Homo sapiens NR6A1 (Nuclear receptor subfamily 6 group A member 1)

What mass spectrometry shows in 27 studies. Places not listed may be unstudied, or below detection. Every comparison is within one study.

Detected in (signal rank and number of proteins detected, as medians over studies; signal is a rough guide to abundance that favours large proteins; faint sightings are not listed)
• embryoid bodies	no. 3300 of 7200 (1 study)
• iPSC-derived neurons	no. 3700 of 8100 (3 studies, 2400 to 4400)
• induced neurons	no. 3900 of 7600 (3 studies, 3400 to 6200)
• iPSC-derived midbrain progenitor cells	no. 3600 of 6700 (1 study)
• embryonic stem cells	no. 4300 of 9000 (3 studies, 2500 to 5400)
• iPSC-derived cardiomyocytes	no. 5000 of 8600 (2 studies, 4300 to 5700)
• iPSC-derived cardiac cells	no. 4500 of 6800 (1 study)
• HepG2 cells	no. 5100 of 7900 (4 studies, 4000 to 5500)
• induced pluripotent stem cells	no. 5200 of 7900 (8 studies, middle half 4200 to 5300)

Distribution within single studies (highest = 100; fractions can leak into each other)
• embryoid bodies 100, induced pluripotent stem cells 32, foreskin fibroblasts 15
• induced pluripotent stem cells 100
• fractions of neural stem cells: nucleus 100, whole 54, cytosol 43

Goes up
• embryoid bodies vs iPSCs — embryoid bodies differentiated from human hi12 iPSCs vs human hi12 induced pluripotent stem cells — 3× (n=3)
• embryoid body differentiation vs undifferentiated stem cells — embryoid bodies differentiated from human H9 embryonic stem cells vs human H9 embryonic stem cells — 1.3× (n=3)
• day 4 vs day 0 of neuronal differentiation — H9 human embryonic stem cells differentiating into induced neurons by NGN2 induction — 1.4× (n=2)
• day 6 vs day 0 of neuronal differentiation — H9 human embryonic stem cells differentiating into induced neurons by NGN2 induction — 1.4× (n=2)
• day 7 of neuronal induction vs undifferentiated iPSCs — human iPSC-derived cells carrying doxycycline-inducible NGN2, cultured feeder-free — 2.8× (n=3)
• day 14 of neuronal induction vs undifferentiated iPSCs — human iPSC-derived cells carrying doxycycline-inducible NGN2, cultured feeder-free — 2.3× (n=3)
• day 3 of neuronal differentiation vs undifferentiated iPSCs — human KOLF2.1J iPSCs differentiated into neurons in culture — 1.6× (n=5)
• day 7 of neuronal differentiation vs undifferentiated iPSCs — human KOLF2.1J iPSCs differentiated into neurons in culture — 1.6× (n=5)
• 1 day vs 0 min of differentiation — human pluripotent stem cells differentiating into cerebral organoids — 1.5× (n=4)
• 4 days vs 0 min of differentiation — human pluripotent stem cells differentiating into cerebral organoids — 1.8× (n=4)

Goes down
• cortical organoids (IDMA medium) vs undifferentiated iPSCs — 10-week cortical organoids differentiated from human induced pluripotent stem cells vs human induced pluripotent stem cells (UCLiOO017-A-1 line) — quantified only in iPSC (n=3)
• DAP5 shRNA knockdown vs non-targeting shRNA — human H9 embryonic stem cells grown on Matrigel after passage on mouse feeder fibroblasts — 4.4× (n=4)
• miR-34a vs negative control siRNA — human HEK293T cells — 1.4× (n=5)
• abasic-modified miR-34a vs negative control siRNA — human HEK293T cells — 1.4× (n=5)
• Ngn2-induced neurons (18 days) vs hiPSCs — human hiPSC-derived Ngn2-induced neurons vs human hiPSCs — 1.9× (n=2)
• day 60 vs day 5 of maturation, wild type — human iPSC-derived cardiomyocytes — quantified only in WT day 5 (n=3)
• iPSC-derived endothelial cells (day 21) vs undifferentiated iPSCs — human iPSC-derived endothelial cells vs human induced pluripotent stem cells — quantified only in iPSC (n=3)
• day 17 of differentiation vs day 0 — human induced pluripotent stem cells differentiated into keratinocytes in culture — quantified only in Day 0 (n=5)
• day 28 of neuronal differentiation vs undifferentiated iPSCs — human KOLF2.1J iPSCs differentiated into neurons in culture — 2.4× (n=5)
• day 13 of differentiation vs day 0 iPSCs — human Ff-I01 iPSCs differentiated into hepatocyte-like cells in 2D culture — 1.7× (n=3)
• day 17 of differentiation vs day 0 iPSCs — human Ff-I01 iPSCs differentiated into hepatocyte-like cells in 2D culture — 3.3× (n=2)
• day 21 of differentiation vs day 0 iPSCs — human Ff-I01 iPSCs differentiated into hepatocyte-like cells in 2D culture — 3.1× (n=3)

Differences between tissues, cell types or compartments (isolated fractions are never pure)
• HUVECs vs iPSCs — Homo sapiens — quantified only in iPSC (n=3)
• nucleus vs whole cell input — human neural stem cells — 1.8× higher (n=4)
• nucleus vs cytosol — human neural stem cells — 2.3× higher (n=4)

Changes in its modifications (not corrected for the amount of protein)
• S191 phosphorylation (Q15406): 1 day vs 0 min of differentiation — human pluripotent stem cells differentiating into cerebral organoids — 1.6× higher (n=4)
• S191 phosphorylation (Q15406): 4 days vs 0 min of differentiation — human pluripotent stem cells differentiating into cerebral organoids — 2.6× higher (n=4)
• S191 phosphorylation (Q15406): 8 days vs 0 min of differentiation — human pluripotent stem cells differentiating into cerebral organoids — 1.6× higher (n=4)